# Schizosaccharomyces pombe ade6 Phosphoribosylaminoimidazole carboxylase

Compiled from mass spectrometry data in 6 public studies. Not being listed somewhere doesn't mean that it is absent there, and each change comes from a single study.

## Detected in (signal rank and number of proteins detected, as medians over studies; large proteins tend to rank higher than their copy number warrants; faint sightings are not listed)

• cultured cells — rank 460 of 1800 (4 studies, 350 to 720)

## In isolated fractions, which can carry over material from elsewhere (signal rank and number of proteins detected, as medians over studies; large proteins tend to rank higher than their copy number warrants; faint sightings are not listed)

• cultured cells, culture medium — rank 260 of 2800 (1 study)

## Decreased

• Schizosaccharomyces pombe whole-cell lysates | phosphate-free medium for 8 h vs before starvation | 1.3x
• Schizosaccharomyces pombe whole-cell lysates | phosphate-free medium for 12 h vs before starvation | 1.3x
• Schizosaccharomyces pombe whole-cell lysates | phosphate-free medium for 24 h vs before starvation | 1.5x